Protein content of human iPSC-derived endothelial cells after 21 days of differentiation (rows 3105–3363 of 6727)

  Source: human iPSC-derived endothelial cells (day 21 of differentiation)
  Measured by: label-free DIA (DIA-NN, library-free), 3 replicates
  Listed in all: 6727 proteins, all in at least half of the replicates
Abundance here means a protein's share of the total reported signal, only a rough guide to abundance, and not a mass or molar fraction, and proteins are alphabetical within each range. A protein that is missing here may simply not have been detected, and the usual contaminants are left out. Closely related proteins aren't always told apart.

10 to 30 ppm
Gene	Accession	Description
AAMP	Q13685	Angio-associated migratory cell protein
AAR2	Q9Y312	Protein AAR2 homolog
ABI1	Q8IZP0	Abl interactor 1
ACAD11	Q709F0	Acyl-CoA dehydrogenase family member 11
AFG2A	Q8NB90	ATPase family gene 2 protein homolog A
AGPAT1	Q99943	1-acyl-sn-glycerol-3-phosphate acyltransferase alpha
AHR	P35869	Aryl hydrocarbon receptor
AKT1S1	Q96B36	Proline-rich AKT1 substrate 1
ANGPTL4	Q9BY76	Angiopoietin-related protein 4
APIP	Q96GX9	Methylthioribulose-1-phosphate dehydratase
APOE	P02649	Apolipoprotein E
AQR	O60306	RNA helicase aquarius
ARFIP1	P53367	Arfaptin-1
ARID3B	Q8IVW6	AT-rich interactive domain-containing protein 3B
ARL6IP4	Q66PJ3	ADP-ribosylation factor-like protein 6-interacting protein 4
ARMC6	Q6NXE6	Armadillo repeat-containing protein 6
ARMC8	Q8IUR7	Armadillo repeat-containing protein 8
ARMC9	Q7Z3E5	LisH domain-containing protein ARMC9
ASAP2	O43150	Arf-GAP with SH3 domain, ANK repeat and PH domain-containing protein 2
ATG9A	Q7Z3C6	Autophagy-related protein 9A
ATP6V0D1	P61421	V-type proton ATPase subunit d 1
ATP7A	Q04656	Copper-transporting ATPase 1
ATPAF2	Q8N5M1	ATP synthase mitochondrial F1 complex assembly factor 2
B3GALT6	Q96L58	Beta-1,3-galactosyltransferase 6
BAG5	Q9UL15	BAG family molecular chaperone regulator 5
BAIAP2	Q9UQB8	BAR/IMD domain-containing adapter protein 2
BCO1	Q9HAY6	Beta,beta-carotene 15,15'-dioxygenase
BET1	O15155	BET1 homolog
C11orf98	E9PRG8	Uncharacterized protein C11orf98
CAMLG	P49069	Guided entry of tail-anchored proteins factor CAMLG
CASK	O14936	Peripheral plasma membrane protein CASK
CC2D1A	Q6P1N0	Coiled-coil and C2 domain-containing protein 1A
CCNH	P51946	Cyclin-H
CCNK	O75909	Cyclin-K
CD2BP2	O95400	CD2 antigen cytoplasmic tail-binding protein 2
CDC23	Q9UJX2	Cell division cycle protein 23 homolog
CDC34	P49427	Ubiquitin-conjugating enzyme E2 R1
CDK7	P50613	Cyclin-dependent kinase 7
CDKN2AIP	Q9NXV6	CDKN2A-interacting protein
CERCAM	Q5T4B2	Inactive glycosyltransferase 25 family member 3
CHPF2	Q9P2E5	Chondroitin sulfate glucuronyltransferase
CLIC6/CLIC4	Q96NY7	Chloride intracellular channel protein 6
CMBL	Q96DG6	Carboxymethylenebutenolidase homolog
CNOT2	Q9NZN8	CCR4-NOT transcription complex subunit 2
COL3A1	P02461	Collagen alpha-1(III) chain
COMMD1	Q8N668	COMM domain-containing protein 1
COPS6	Q7L5N1	COP9 signalosome complex subunit 6
COPS7A	Q9UBW8	COP9 signalosome complex subunit 7a
CPVL	Q9H3G5	Probable serine carboxypeptidase CPVL
CREB1	P16220	Cyclic AMP-responsive element-binding protein 1
CTHRC1	Q96CG8	Collagen triple helix repeat-containing protein 1
CWC22	Q9HCG8	Pre-mRNA-splicing factor CWC22 homolog
CYP2S1	Q96SQ9	Cytochrome P450 2S1
DAPK3	O43293	Death-associated protein kinase 3
DDX20	Q9UHI6	Probable ATP-dependent RNA helicase DDX20
DDX24	Q9GZR7	ATP-dependent RNA helicase DDX24
DFFA	O00273	DNA fragmentation factor subunit alpha
DHX57	Q6P158	Putative ATP-dependent RNA helicase DHX57
DLG1	Q12959	Disks large homolog 1
DNAAF5	Q86Y56	Dynein axonemal assembly factor 5
DNAJC17	Q9NVM6	DnaJ homolog subfamily C member 17
DNAJC19	Q96DA6	Mitochondrial import inner membrane translocase subunit TIM14
DOCK1	Q14185	Dedicator of cytokinesis protein 1
DPCD	Q9BVM2	Protein DPCD
DPF2	Q92785	Zinc finger protein ubi-d4
DYM	Q7RTS9	Dymeclin
DYNLT1	P63172	Dynein light chain Tctex-type 1
EFCAB14	O75071	EF-hand calcium-binding domain-containing protein 14
EFL1	Q7Z2Z2	Elongation factor-like GTPase 1
ELP1	O95163	Elongator complex protein 1
EMC10	Q5UCC4	ER membrane protein complex subunit 10
EPM2AIP1	Q7L775	EPM2A-interacting protein 1
EPS8	Q12929	Epidermal growth factor receptor kinase substrate 8
ERAP2	Q6P179	Endoplasmic reticulum aminopeptidase 2
ERVK-7/ERVK-19	P63135	Endogenous retrovirus group K member 7 Pol protein
ETFDH	Q16134	Electron transfer flavoprotein-ubiquinone oxidoreductase, mitochondrial
EXOC8	Q8IYI6	Exocyst complex component 8
F13A1	P00488	Coagulation factor XIII A chain
FAHD2A	Q96GK7	Oxaloacetate tautomerase FAHD2A, mitochondrial
FLT4	P35916	Vascular endothelial growth factor receptor 3
FNTB	P49356	Protein farnesyltransferase subunit beta
FOCAD	Q5VW36	Focadhesin
FRG1	Q14331	Protein FRG1
FYTTD1	Q96QD9	UAP56-interacting factor
GBP2	P32456	Guanylate-binding protein 2
GCLM	P48507	Glutamate--cysteine ligase regulatory subunit
GEMIN5	Q8TEQ6	Gem-associated protein 5
GIPC1	O14908	PDZ domain-containing protein GIPC1
GIT2	Q14161	ARF GTPase-activating protein GIT2
GLCE	O94923	D-glucuronyl C5-epimerase
GLYR1	Q49A26	Cytokine-like nuclear factor N-PAC
GNL3L	Q9NVN8	Guanine nucleotide-binding protein-like 3-like protein
GOLGA4	Q13439	Golgin subfamily A member 4
GOLIM4	O00461	Golgi integral membrane protein 4
GPKOW	Q92917	G-patch domain and KOW motifs-containing protein
GPSM1	Q86YR5	G-protein-signaling modulator 1
GTF3C1	Q12789	General transcription factor 3C polypeptide 1
GUK1	Q16774	Guanylate kinase
HACL1	Q9UJ83	2-hydroxyacyl-CoA lyase 1
HDAC3	O15379	Histone deacetylase 3
HEATR5B	Q9P2D3	HEAT repeat-containing protein 5B
HERC4	Q5GLZ8	Probable E3 ubiquitin-protein ligase HERC4
HPCAL1	P37235	Hippocalcin-like protein 1
IDI1	Q13907	Isopentenyl-diphosphate Delta-isomerase 1
IFRD2	Q12894	Interferon-related developmental regulator 2
IFT27	Q9BW83	Intraflagellar transport protein 27 homolog
INA	Q16352	Alpha-internexin
INPP1	P49441	Inositol polyphosphate 1-phosphatase
INPP5K	Q9BT40	Inositol polyphosphate 5-phosphatase K
INTS7	Q9NVH2	Integrator complex subunit 7
INTS9	Q9NV88	Integrator complex subunit 9
ISCU	Q9H1K1	Iron-sulfur cluster assembly enzyme ISCU
ITPRIP	Q8IWB1	Inositol 1,4,5-trisphosphate receptor-interacting protein
ITSN1	Q15811	Intersectin-1
JMJD6	Q6NYC1	Bifunctional arginine demethylase and lysyl-hydroxylase JMJD6
KLHL4	Q9C0H6	Kelch-like protein 4
LAMTOR4	Q0VGL1	Ragulator complex protein LAMTOR4
LANCL2	Q9NS86	LanC-like protein 2
LARS2	Q15031	Leucine--tRNA ligase, mitochondrial
LEO1	Q8WVC0	RNA polymerase-associated protein LEO1
LIMK2	P53671	LIM domain kinase 2
LMF1	Q96S06	Lipase maturation factor 1
LNPK	Q9C0E8	Endoplasmic reticulum junction formation protein lunapark
LRCH1	Q9Y2L9	Leucine-rich repeat and calponin homology domain-containing protein 1
LRRC8C	Q8TDW0	Volume-regulated anion channel subunit LRRC8C
LSM14B	Q9BX40	Protein LSM14 homolog B
LYN	P07948	Tyrosine-protein kinase Lyn
MACROD1	Q9BQ69	ADP-ribose glycohydrolase MACROD1
MAN1A2	O60476	Mannosyl-oligosaccharide 1,2-alpha-mannosidase IB
MAPK9	P45984	Mitogen-activated protein kinase 9
MCM3	P25205	DNA replication licensing factor MCM3
MED15	Q96RN5	Mediator of RNA polymerase II transcription subunit 15
METTL3	Q86U44	N(6)-adenosine-methyltransferase catalytic subunit METTL3
MFF	Q9GZY8	Mitochondrial fission factor
MICAL1	Q8TDZ2	[F-actin]-monooxygenase MICAL1
MMGT1	Q8N4V1	ER membrane protein complex subunit 5
MOB3A	Q96BX8	MOB kinase activator 3A
MON2	Q7Z3U7	Protein MON2 homolog
MPHOSPH10	O00566	U3 small nucleolar ribonucleoprotein protein MPP10
MTA1	Q13330	Metastasis-associated protein MTA1
MTMR9	Q96QG7	Myotubularin-related protein 9
MYLK	Q15746	Myosin light chain kinase, smooth muscle
MYO5A	Q9Y4I1	Unconventional myosin-Va
MYO9A	B2RTY4	Unconventional myosin-IXa
NADSYN1	Q6IA69	Glutamine-dependent NAD(+) synthetase
NAGA	P17050	Alpha-N-acetylgalactosaminidase
NAPG	Q99747	Gamma-soluble NSF attachment protein
NCBP2	P52298	Nuclear cap-binding protein subunit 2
NCBP3	Q53F19	Nuclear cap-binding protein subunit 3
NCDN	Q9UBB6	Neurochondrin
NFS1	Q9Y697	Cysteine desulfurase
NIBAN1	Q9BZQ8	Protein Niban 1
NME4	O00746	Nucleoside diphosphate kinase, mitochondrial
NR2F1/NR2F2	P10589	COUP transcription factor 1
NSA2	O95478	Ribosome biogenesis protein NSA2 homolog
PARG	Q86W56	Poly(ADP-ribose) glycohydrolase
PAXX	Q9BUH6	Protein PAXX
PCCA	P05165	Propionyl-CoA carboxylase alpha chain, mitochondrial
PCDH1	Q08174	Protocadherin-1
PDS5A	Q29RF7	Sister chromatid cohesion protein PDS5 homolog A
PGP	A6NDG6	Glycerol-3-phosphate phosphatase
PHLDB2	Q86SQ0	Pleckstrin homology-like domain family B member 2
PIGO	Q8TEQ8	GPI ethanolamine phosphate transferase 3, catalytic subunit
PIK3C2A	O00443	Phosphatidylinositol 4-phosphate 3-kinase C2 domain-containing subunit alpha
PIK3C3	Q8NEB9	Phosphatidylinositol 3-kinase catalytic subunit type 3
PKD2	Q13563	Polycystin-2
PLEKHO2	Q8TD55	Pleckstrin homology domain-containing family O member 2
POP1	Q99575	Ribonucleases P/MRP protein subunit POP1
PPAN	Q9NQ55	Suppressor of SWI4 1 homolog
PPIL4	Q8WUA2	Peptidyl-prolyl cis-trans isomerase-like 4
PPP1R9B	Q96SB3	Neurabin-2
PPP2R5E	Q16537	Serine/threonine-protein phosphatase 2A 56 kDa regulatory subunit epsilon isoform
PPP6R3	Q5H9R7	Serine/threonine-protein phosphatase 6 regulatory subunit 3
PRKAA2/PRKAA1	P54646	5'-AMP-activated protein kinase catalytic subunit alpha-2
PRKCH	P24723	Protein kinase C eta type
PRKD2	Q9BZL6	Serine/threonine-protein kinase D2
PRPS2/PRPS1	P11908	Ribose-phosphate pyrophosphokinase 2
PRPSAP1	Q14558	Phosphoribosyl pyrophosphate synthase-associated protein 1
PRRC2B	Q5JSZ5	Protein PRRC2B
PTGR3	Q8N4Q0	Prostaglandin reductase 3
PTPRB	P23467	Receptor-type tyrosine-protein phosphatase beta
QPCTL	Q9NXS2	Glutaminyl-peptide cyclotransferase-like protein
QPRT	Q15274	Nicotinate-nucleotide pyrophosphorylase [carboxylating]
RAB22A	Q9UL26	Ras-related protein Rab-22A
RAB3D	O95716	Ras-related protein Rab-3D
RANBP17/XPO7	Q9H2T7	Ran-binding protein 17
RANBP3	Q9H6Z4	Ran-binding protein 3
RAP1GDS1	P52306	Rap1 GTPase-GDP dissociation stimulator 1
RASA3	Q14644	Ras GTPase-activating protein 3
RBM26	Q5T8P6	RNA-binding protein 26
RBM5	P52756	RNA-binding protein 5
RBM6	P78332	RNA-binding protein 6
RDH14	Q9HBH5	Retinol dehydrogenase 14
RFC1	P35251	Replication factor C subunit 1
RFC4	P35249	Replication factor C subunit 4
RGPD3	A6NKT7	RanBP2-like and GRIP domain-containing protein 3
RGS3	P49796	Regulator of G-protein signaling 3
RHOT1	Q8IXI2	Mitochondrial Rho GTPase 1
RIDA	P52758	2-iminobutanoate/2-iminopropanoate deaminase
RMND1	Q9NWS8	Required for meiotic nuclear division protein 1 homolog
RNF20	Q5VTR2	E3 ubiquitin-protein ligase BRE1A
RPRD2	Q5VT52	Regulation of nuclear pre-mRNA domain-containing protein 2
RRM1	P23921	Ribonucleoside-diphosphate reductase large subunit
RUSF1	Q96GQ5	RUS family member 1
SCD	O00767	Stearoyl-CoA desaturase
SCLY	Q96I15	Selenocysteine lyase
SEMA4C	Q9C0C4	Semaphorin-4C
SH3BGRL	O75368	Adapter SH3BGRL
SH3BP4	Q9P0V3	SH3 domain-binding protein 4
SH3PXD2B	A1X283	SH3 and PX domain-containing protein 2B
SH3RF1	Q7Z6J0	E3 ubiquitin-protein ligase SH3RF1
SIRT2	Q8IXJ6	NAD-dependent protein deacetylase sirtuin-2
SLC12A2	P55011	Solute carrier family 12 member 2
SLC16A1	P53985	Monocarboxylate transporter 1
SLC35C1	Q96A29	GDP-fucose transporter 1
SLC38A10	Q9HBR0	Solute carrier family 38 member 10
SLTM	Q9NWH9	SAFB-like transcription modulator
SMNDC1	O75940	Survival of motor neuron-related-splicing factor 30
SORBS1	Q9BX66	Sorbin and SH3 domain-containing protein 1
SOS1	Q07889	Son of sevenless homolog 1
SPATA20	Q8TB22	Spermatogenesis-associated protein 20
SRSF6	Q13247	Serine/arginine-rich splicing factor 6
STAT5A/STAT5B	P42229	Signal transducer and activator of transcription 5A
SUFU	Q9UMX1	Suppressor of fused homolog
TAF7	Q15545	Transcription initiation factor TFIID subunit 7
TBC1D24	Q9ULP9	TBC1 domain family member 24
TFIP11	Q9UBB9	Tuftelin-interacting protein 11
TGFBR2	P37173	TGF-beta receptor type-2
THBD	P07204	Thrombomodulin
TIMP1	P01033	Metalloproteinase inhibitor 1
TJP2	Q9UDY2	Tight junction protein 2
TMEM30A	Q9NV96	Cell cycle control protein 50A
TMF1	P82094	TATA element modulatory factor
TOMM22	Q9NS69	Mitochondrial import receptor subunit TOM22 homolog
TPRG1L	Q5T0D9	Tumor protein p63-regulated gene 1-like protein
TRAPPC6B	Q86SZ2	Trafficking protein particle complex subunit 6B
TRIM56	Q9BRZ2	E3 ubiquitin-protein ligase TRIM56
TRIP11	Q15643	Thyroid receptor-interacting protein 11
TSEN34	Q9BSV6	tRNA-splicing endonuclease subunit Sen34
TSNAX	Q99598	Translin-associated protein X
UBASH3B	Q8TF42	Ubiquitin-associated and SH3 domain-containing protein B
UBR5	O95071	E3 ubiquitin-protein ligase UBR5
UCHL5	Q9Y5K5	Ubiquitin carboxyl-terminal hydrolase isozyme L5
URB1	O60287	Nucleolar pre-ribosomal-associated protein 1
UTP3	Q9NQZ2	Something about silencing protein 10
VPS36	Q86VN1	Vacuolar protein-sorting-associated protein 36
VPS41	P49754	Vacuolar protein sorting-associated protein 41 homolog
VPS50	Q96JG6	Syndetin
VRK1	Q99986	Serine/threonine-protein kinase VRK1
VRK2	Q86Y07	Serine/threonine-protein kinase VRK2
WAPL	Q7Z5K2	Wings apart-like protein homolog
WBP4	O75554	WW domain-binding protein 4
WDR13	Q9H1Z4	WD repeat-containing protein 13
WDR74	Q6RFH5	WD repeat-containing protein 74
XRN1	Q8IZH2	5'-3' exoribonuclease 1
YTHDC1	Q96MU7	YTH domain-containing protein 1
ZDHHC13	Q8IUH4	Palmitoyltransferase ZDHHC13
ZFYVE1	Q9HBF4	Zinc finger FYVE domain-containing protein 1
ZNF512	Q96ME7	Zinc finger protein 512